Title: CNA1 Serine/threonine-protein phosphatase 2B catalytic subunit A1 in Saccharomyces cerevisiae

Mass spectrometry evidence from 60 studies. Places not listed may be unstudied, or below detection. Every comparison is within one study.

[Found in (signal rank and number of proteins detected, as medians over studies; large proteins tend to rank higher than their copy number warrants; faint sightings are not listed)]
cultured cells — #1600 of 3500 (56 studies, middle half 1200 to 1900)

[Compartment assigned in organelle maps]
cytosol — yeast cells

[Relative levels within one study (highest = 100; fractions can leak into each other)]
fractions of cultured cells: whole 100, carbonate-washed membranes 54, crude membranes 46, ER membranes, Rtn1 immunoisolation 44

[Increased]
nitrogen limitation (C/N 30) vs carbon limitation [Saccharomyces cerevisiae chemostat cultures at dilution rate 0.2 per hour]: 1.4x (n=2)
nitrogen limitation (C/N 50) vs carbon limitation [Saccharomyces cerevisiae chemostat cultures at dilution rate 0.2 per hour]: 1.7x (n=2)
Hsf1 depletion with Msn2/Msn4 deletion vs control strain, at 42 °C for 30 min [Saccharomyces cerevisiae anchor-away strain cells]: 2.9x (n=3)
desiccated and rehydrated soluble fraction vs total lysate [clarified lysate of Saccharomyces cerevisiae BY4742 cells from log-phase culture]: 1.6x (n=3)
ethanol vs glucose as carbon source, wild type [Saccharomyces cerevisiae cells]: 1.8x (n=4)

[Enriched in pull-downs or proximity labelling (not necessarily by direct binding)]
microcystin-LR beads (rapamycin-treated cells) vs empty beads [pull-downs from Saccharomyces cerevisiae cell lysates]: 100x (n=3)
microcystin-LR beads (exponentially growing cells) vs empty beads [pull-downs from Saccharomyces cerevisiae cell lysates]: 94x (n=3)

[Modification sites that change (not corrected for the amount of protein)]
S18 phosphorylation (P23287): nitrogen starvation vs exponential growth, wild type [Saccharomyces cerevisiae wild-type cells grown in synthetic dextrose complete medium]: 1.9x lower (n=6)
T438 phosphorylation (P23287): rapamycin for 1 h vs untreated, in npr1 deletion cells [Saccharomyces cerevisiae cells grown in synthetic dextrose complete medium]: 1.6x higher (n=3)